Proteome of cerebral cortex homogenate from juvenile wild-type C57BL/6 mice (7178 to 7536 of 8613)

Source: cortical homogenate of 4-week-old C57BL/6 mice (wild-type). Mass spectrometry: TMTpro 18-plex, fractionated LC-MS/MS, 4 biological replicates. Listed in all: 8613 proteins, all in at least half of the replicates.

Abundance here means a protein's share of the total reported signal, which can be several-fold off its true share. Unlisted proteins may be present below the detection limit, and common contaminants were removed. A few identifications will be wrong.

| Gene | Protein id | Abundance (ppm) |
| --- | --- | --- |
| Q922M7 | Q922M7 | 9.7 |
| Spg11 | Q3UHA3 | 9.7 |
| Cd38 | P56528 | 9.7 |
| Aasdhppt | Q9CQF6 | 9.7 |
| Fgfr2 | E9QK53 | 9.7 |
| Tomm6 | Q9CQN3 | 9.7 |
| Mttp | O08601 | 9.7 |
| Apoc3 | P33622 | 9.7 |
| Immp1l | Q9CQU8 | 9.6 |
| Plcxd2 | B2RXA1 | 9.6 |
| Kcnj9 | P48543 | 9.6 |
| U2af1l4 | Q8BGJ9 | 9.6 |
| Prmt9 | Q3U3W5 | 9.6 |
| Dcun1d5 | Q9CXV9 | 9.6 |
| Arfrp1 | Q8BXL7 | 9.6 |
| Fggy | A2AJL3 | 9.6 |
| Hgh1 | Q8C3I8 | 9.6 |
| Capn10 | Q9ESK3 | 9.6 |
| Sgk2 | Q9QZS5 | 9.6 |
| Gprin2 | A0A2I3BRN2 | 9.6 |
| Sergef | Q80YD6 | 9.6 |
| Polr1c | P52432 | 9.6 |
| Adgra2 | Q91ZV8 | 9.6 |
| Tmem147 | Q9CQG6 | 9.6 |
| Trmt44 | Q9D2Q2 | 9.6 |
| Chchd1 | Q9CQA6 | 9.6 |
| Sfrp1 | Q8C4U3 | 9.6 |
| Smim7 | Q5RKS2 | 9.6 |
| Map3k13 | Q1HKZ5 | 9.6 |
| Pttg1ip | Q8R143 | 9.5 |
| Med23 | Q80YQ2 | 9.5 |
| Q9CPS8 | Q9CPS8 | 9.5 |
| Vps37d | Q810I0 | 9.5 |
| Tmem50b | Q9D1X9 | 9.5 |
| Mgat1 | P27808 | 9.5 |
| Colec12 | Q8K4Q8 | 9.5 |
| Slc22a4 | Q9Z306 | 9.5 |
| Tut1 | Q8R3F9 | 9.4 |
| Wbp4 | Q61048 | 9.4 |
| Nr4a3/Nr4a2 | Q9QZB6 | 9.4 |
| Htr1a | Q64264 | 9.4 |
| Wdr43 | Q6ZQL4 | 9.4 |
| Snx9 | Q91VH2 | 9.4 |
| Tspan3 | Q9QY33 | 9.4 |
| Slc52a2 | Q9D8F3 | 9.4 |
| Vhl | P40338 | 9.4 |
| Lsg1 | Q3UM18 | 9.4 |
| Gpn1 | Q8VCE2 | 9.4 |
| Tspoap1 | Q7TNF8 | 9.4 |
| Ints4 | Q8CIM8 | 9.4 |
| Ssr3 | Q9DCF9 | 9.4 |
| Eva1a | Q91WM6 | 9.4 |
| Bysl | O54825 | 9.4 |
| Pus1 | Q9WU56 | 9.3 |
| Faxc | Q3UMF9 | 9.3 |
| Pop7 | Q9DCH2 | 9.3 |
| Irf2bp2 | E9Q1P8 | 9.3 |
| Kctd21 | Q3URF8 | 9.3 |
| Fndc10 | A2A9Q0 | 9.3 |
| Psmb8 | P28063 | 9.3 |
| Med16 | Q6PGF3 | 9.3 |
| Wac | Q924H7 | 9.3 |
| Usp38 | Q8BW70 | 9.3 |
| Casd1 | Q7TN73 | 9.3 |
| Tyw1 | Q8BJM7 | 9.3 |
| Igfbp7 | Q61581 | 9.3 |
| Kdm5b | Q80Y84 | 9.3 |
| Arhgap6 | O54834 | 9.2 |
| Met | P16056 | 9.2 |
| Gpatch11 | Q3UFS4 | 9.2 |
| Fkbp1b | Q9Z2I2 | 9.2 |
| Scamp2 | Q9ERN0 | 9.2 |
| Isoc2b | Q9DCC7 | 9.2 |
| Otof | Q9ESF1 | 9.2 |
| Ighg1 | P01868 | 9.2 |
| Vps54 | Q5SPW0 | 9.2 |
| Stk11ip | Q3TAA7 | 9.2 |
| Arhgap29 | Q8CGF1 | 9.2 |
| S100a9 | P31725 | 9.2 |
| Igfbp5 | Q07079 | 9.1 |
| Pex13 | Q9D0K1 | 9.1 |
| Il17ra | Q60943 | 9.1 |
| Rusc1 | Q8BG26 | 9.1 |
| Csrp2 | P97314 | 9.1 |
| Mrps18a | Q99N85 | 9.1 |
| Hmgcll1 | Q8JZS7 | 9.1 |
| Fbxo44 | Q8BK26 | 9.1 |
| Gbp9 | Q8BTS3 | 9.1 |
| Ca11 | O70354 | 9.1 |
| Fem1b | Q9Z2G0 | 9.1 |
| Hacd2 | Q9D3B1 | 9.1 |
| Tmem130 | Q6NXM3 | 9 |
| Adgrf5 | G5E8Q8 | 9 |
| Ntaq1 | Q80WB5 | 9 |
| Ubn1 | Q4G0F8 | 9 |
| Nts | Q9D3P9 | 9 |
| Parp12 | Q8BZ20 | 9 |
| Pigp | Q9JHG1 | 9 |
| Pyroxd1 | Q3TMV7 | 9 |
| Smarcd2 | Q99JR8 | 9 |
| Mad2l1bp | Q9DCX1 | 9 |
| Q8C5K5 | Q8C5K5 | 9 |
| Capg | P24452 | 8.9 |
| Heatr3 | Q8BQM4 | 8.9 |
| Ift80 | Q8K057 | 8.9 |
| Msl1 | Q6PDM1 | 8.9 |
| Zbtb7a | O88939 | 8.9 |
| Gbp11 | A9YVJ5 | 8.9 |
| Stk26 | Q99JT2 | 8.9 |
| Nek6 | Q9ES70 | 8.9 |
| Gla | P51569 | 8.9 |
| Chic1 | Q8CBW7 | 8.9 |
| Hmgn3 | Q9DCB1 | 8.9 |
| Znf428 | Q8C1M2 | 8.9 |
| Tyk2 | Q9R117 | 8.9 |
| Pdlim3 | O70209 | 8.9 |
| COA4 | Q8BT51 | 8.8 |
| Itih1 | Q61702 | 8.8 |
| Pank1 | Q8K4K6 | 8.8 |
| Pkd2 | O35245 | 8.8 |
| Trim24 | Q64127 | 8.8 |
| Marchf6 | Q6ZQ89 | 8.8 |
| Tmem161b | Q8C2L6 | 8.8 |
| Cldn12 | Q9ET43 | 8.8 |
| Ppp2r1b | Q7TNP2 | 8.8 |
| Ipo8 | Q7TMY7 | 8.8 |
| Pcdhb18 | Q91Y02 | 8.8 |
| Grik1 | Q60934 | 8.8 |
| Enc1 | O35709 | 8.8 |
| Zdhhc20 | Q5Y5T1 | 8.8 |
| Polr2d | Q9D7M8 | 8.8 |
| Cant1 | Q8VCF1 | 8.8 |
| Sh3bp1 | P55194 | 8.7 |
| Tor1aip2 | Q8BYU6 | 8.7 |
| Etnppl | Q8BWU8 | 8.7 |
| Pphln1 | Q8K2H1 | 8.7 |
| Ube2q2 | Q8K2Z8 | 8.7 |
| Fundc1 | Q9DB70 | 8.7 |
| Crhr1/Crhr2 | P35347 | 8.7 |
| Bdnf | P21237 | 8.7 |
| Polrmt | Q8BKF1 | 8.7 |
| Arrdc1 | Q99KN1 | 8.7 |
| Ube2g2 | P60605 | 8.7 |
| Tpcn1 | Q9EQJ0 | 8.7 |
| Xrcc5 | P27641 | 8.7 |
| Lsm1 | Q8VC85 | 8.7 |
| Mettl2 | Q8BMK1 | 8.6 |
| Ints14 | Q8R3P6 | 8.6 |
| Znf281 | Q99LI5 | 8.6 |
| Tab2 | Q99K90 | 8.6 |
| Pcdhga6 | Q91XY2 | 8.6 |
| Usb1 | Q91W78 | 8.6 |
| Phyhd1 | Q9DB26 | 8.6 |
| Gjb6 | P70689 | 8.6 |
| Mllt11 | P97783 | 8.6 |
| Rwdd2a | Q9D9S3 | 8.6 |
| Bacc1 | Q9DCT6 | 8.6 |
| Polr2j | O08740 | 8.6 |
| Mtss1 | Q8R1S4 | 8.6 |
| Kif1c | O35071 | 8.6 |
| Cetn4 | Q8K4K1 | 8.6 |
| Pde9a | O70628 | 8.5 |
| Ercc3 | P49135 | 8.5 |
| Atxn1l | P0C7T6 | 8.5 |
| Maneal | Q6P1J0 | 8.5 |
| Epb41l5 | Q8BGS1 | 8.5 |
| Slc9a9 | Q8BZ00 | 8.5 |
| Clcn5 | Q9WVD4 | 8.5 |
| Clasrp | Q8CFC7 | 8.5 |
| Rnf216 | P58283 | 8.5 |
| Obscn | A2AAJ9 | 8.4 |
| Znrf2 | Q71FD5 | 8.4 |
| Tent4b | Q68ED3 | 8.4 |
| Pyurf | Q9D1C3 | 8.4 |
| Sumf2 | Q8BPG6 | 8.4 |
| Lrch3 | Q8BVU0 | 8.4 |
| Ero1b | Q8R2E9 | 8.4 |
| Phyh | O35386 | 8.4 |
| Gulp1 | Q8K2A1 | 8.4 |
| Cgn | P59242 | 8.4 |
| Obp1a | Q9D3H2 | 8.4 |
| Afap1l1 | Q8BZI0 | 8.4 |
| Rab11fip4 | Q8BQP8 | 8.4 |
| Pigh | Q5M9N4 | 8.4 |
| Ccser2 | Q3UHI0 | 8.3 |
| Slc24a3 | Q99PD7 | 8.3 |
| Rubcn | Q80U62 | 8.3 |
| Yaf2/Rybp | Q99LW6 | 8.3 |
| Abcg4 | Q91WA9 | 8.3 |
| Ptpn13 | Q64512 | 8.3 |
| Eid2 | Q6X7S9 | 8.3 |
| Eno3 | P21550 | 8.3 |
| Cdk4 | P30285 | 8.3 |
| Clock | O08785 | 8.3 |
| Sh3yl1 | O08641 | 8.3 |
| Klhdc4 | Q921I2 | 8.3 |
| Mpv17l | Q99MS3 | 8.3 |
| Hs2st1 | Q8R3H7 | 8.3 |
| Cacna1g | Q5SUG2 | 8.3 |
| Tmem87b | Q8BKU8 | 8.3 |
| Abca6 | Q8K441 | 8.3 |
| Pomk | Q3TUA9 | 8.2 |
| Ubxn2a | Q99KJ0 | 8.2 |
| Hirip3 | Q8BLH7 | 8.2 |
| Cacna1d | Q99246 | 8.2 |
| Med22 | Q62276 | 8.2 |
| Syt16 | Q7TN83 | 8.2 |
| Utp4 | Q8R2N2 | 8.2 |
| Tprn | A2AI08 | 8.2 |
| Prr12 | E9PYL2 | 8.2 |
| Drd1 | Q61616 | 8.2 |
| Alg13 | Q9D8C3 | 8.2 |
| Smn1 | P97801 | 8.2 |
| Nxt1 | Q9QZV9 | 8.2 |
| Taf11 | Q99JX1 | 8.2 |
| Pdf | S4R2K0 | 8.2 |
| Nab2 | Q61127 | 8.2 |
| Sox5 | P35710 | 8.2 |
| Kcnn3 | P58391 | 8.2 |
| Prkd1 | Q62101 | 8.2 |
| Atp13a2 | Q9CTG6 | 8.2 |
| Nsd3 | Q6P2L6 | 8.1 |
| Katnip | Q8C753 | 8.1 |
| Ndufa4l2 | Q4FZG9 | 8.1 |
| Utp18 | Q5SSI6 | 8.1 |
| Mpdu1 | Q9R0Q9 | 8.1 |
| Trabd | Q99JY4 | 8.1 |
| Lsm7 | Q9CQQ8 | 8.1 |
| Tox2 | E9Q0B9 | 8.1 |
| Rapgef3 | Q8VCC8 | 8.1 |
| Q9CRC3 | Q9CRC3 | 8.1 |
| Uqcc3 | Q8K2T4 | 8.1 |
| Serpinf2 | Q61247 | 8.1 |
| 1600014C10Rik | Q8WUR0 | 8.1 |
| Scd2/Scd3/Scd1 | P13011 | 8.1 |
| Med18 | Q9CZ82 | 8.1 |
| Plaat3 | Q8R3U1 | 8.1 |
| Ube2ql1 | E9QMD2 | 8.1 |
| Lypd6 | Q8BPP5 | 8 |
| Ece2/Eef1akmt4-Ece2 | B2RQR8 | 8 |
| Slc6a13 | P31649 | 8 |
| Commd1 | Q8K4M5 | 8 |
| Nudt14 | Q9D142 | 8 |
| Ccdc59 | Q32M26 | 8 |
| Fam114a1 | Q9D281 | 8 |
| Cbx6 | Q9DBY5 | 8 |
| Mvb12a | Q78HU3 | 8 |
| Ptpro | E9Q612 | 8 |
| Tac1 | P41539 | 8 |
| Med8 | Q9D7W5 | 8 |
| Tshz3 | Q8CGV9 | 8 |
| Slc35g2 | D3YVE8 | 8 |
| Klhdc2 | Q4G5Y1 | 8 |
| St6galnac5 | Q9QYJ1 | 8 |
| Tmbim1 | Q8BJZ3 | 8 |
| Slc19a1 | P41438 | 8 |
| Klhl2 | Q8JZP3 | 7.9 |
| Fras1 | Q80T14 | 7.9 |
| Suds3 | Q8BR65 | 7.9 |
| Nuak1 | Q641K5 | 7.9 |
| Tax1bp3 | Q9DBG9 | 7.9 |
| Dbh | Q64237 | 7.9 |
| Abcd1 | P48410 | 7.9 |
| Tut4 | B2RX14 | 7.9 |
| Uxs1 | Q91XL3 | 7.9 |
| Rfc3 | Q8R323 | 7.9 |
| Dmac1 | Q9CQ00 | 7.9 |
| Smarcad1 | Q04692 | 7.9 |
| Tmem100 | Q9CQG9 | 7.9 |
| Pigg | D3Z3Y1 | 7.9 |
| Ptrh1 | Q8BW00 | 7.9 |
| Fbn2 | Q61555 | 7.9 |
| Vwa5b2 | Q3UR50 | 7.8 |
| Qtrt2 | B8ZXI1 | 7.8 |
| Slc30a6 | Q8BJM5 | 7.8 |
| Dipk2a | Q3USZ8 | 7.8 |
| Ormdl3 | Q9CPZ6 | 7.8 |
| Paqr9 | Q6TCG2 | 7.8 |
| Eif1ad | Q3THJ3 | 7.8 |
| Cers4 | Q9D6J1 | 7.8 |
| Mcub | Q810S1 | 7.8 |
| B9d1 | Q9R1S0 | 7.8 |
| Fzd3 | Q61086 | 7.8 |
| Slc38a9 | Q8BGD6 | 7.8 |
| Slain1 | Q68FF7 | 7.8 |
| Rell1 | Q8K2J7 | 7.8 |
| Kitlg | P20826 | 7.8 |
| Hook2 | Q7TMK6 | 7.8 |
| Tmed3 | Q78IS1 | 7.8 |
| Sharpin | Q91WA6 | 7.8 |
| Tmem260 | Q8BMD6 | 7.8 |
| Bnip3l | Q9Z2F7 | 7.7 |
| Ilrun | Q3TT38 | 7.7 |
| Slc6a8 | Q8VBW1 | 7.7 |
| Tdp2 | Q9JJX7 | 7.7 |
| Dgcr8 | Q9EQM6 | 7.7 |
| Gtf2e2 | Q9D902 | 7.7 |
| Card19 | Q9D1I2 | 7.7 |
| Tfeb | Q9R210 | 7.7 |
| Sgf29 | Q9DA08 | 7.7 |
| Rpusd4 | Q9CWX4 | 7.7 |
| Lrrc9 | Q8CDN9 | 7.7 |
| Tpk1 | Q9R0M5 | 7.6 |
| Trex1 | Q91XB0 | 7.6 |
| Def6 | Q8C2K1 | 7.6 |
| Gmeb2 | P58929 | 7.6 |
| Pygo2 | Q3V113 | 7.6 |
| Riok3 | Q9DBU3 | 7.6 |
| Paqr8 | Q80ZE5 | 7.6 |
| Gm56451 | A0A338P6I9 | 7.6 |
| Rnf130 | Q8VEM1 | 7.6 |
| Rnf113a2 | Q14B01 | 7.6 |
| Synj2 | Q9D2G5 | 7.6 |
| Pwp2 | Q8BU03 | 7.6 |
| Dcaf10 | A2AKB9 | 7.6 |
| Gemin4 | Q6P6L6 | 7.6 |
| Smc5 | Q8CG46 | 7.6 |
| Dcp1b | Q3U564 | 7.6 |
| Fam174a | Q9D3L0 | 7.6 |
| Pdzd4 | Q9QY39 | 7.6 |
| Ddx39a | Q8VDW0 | 7.5 |
| Dmac2 | Q9D7K5 | 7.5 |
| Josd2 | Q9CR30 | 7.5 |
| Mrps14 | Q9CR88 | 7.5 |
| Kcnip1 | Q9JJ57 | 7.5 |
| Cox11 | Q6P8I6 | 7.5 |
| Slc7a3 | P70423 | 7.5 |
| Arl4c | P61208 | 7.5 |
| B4galt7 | Q8R087 | 7.5 |
| Dcaf5 | Q80T85 | 7.5 |
| Galnt13 | Q8CF93 | 7.5 |
| Hrg | Q9ESB3 | 7.5 |
| Lgals3bp | Q07797 | 7.5 |
| Snrnp27 | Q8K194 | 7.5 |
| Znf48 | Q3US17 | 7.5 |
| Bgn | P28653 | 7.5 |
| Fchsd1 | Q6PFY1 | 7.5 |
| Ddx52 | Q8K301 | 7.5 |
| Med28 | Q920D3 | 7.5 |
| Vcf2 | E9PZH0 | 7.5 |
| Vstm2b | Q9JME9 | 7.5 |
| Arhgap42 | B2RQE8 | 7.5 |
| Lmbr1 | Q9JIT0 | 7.4 |
| Chrm2 | Q9ERZ4 | 7.4 |
| Tada1 | Q99LM9 | 7.4 |
| Cep135 | Q6P5D4 | 7.4 |
| Rrp1 | P56183 | 7.4 |
| Alkbh8 | Q80Y20 | 7.4 |
| Pik3ap1 | Q9EQ32 | 7.4 |
| Mrpl42 | Q9CPV3 | 7.4 |
| Dnah2 | P0C6F1 | 7.4 |
| Rcan3 | Q9JKK0 | 7.4 |
| Tbc1d19 | Q8VDV7 | 7.4 |
| Panx1 | Q9JIP4 | 7.4 |
| Wdr46 | Q9Z0H1 | 7.4 |
| Hectd2 | Q8CDU6 | 7.4 |
| Mindy3 | Q9CV28 | 7.4 |
| Dpy19l4 | A2AJQ3 | 7.4 |
| Gm20441 | G3UYJ7 | 7.4 |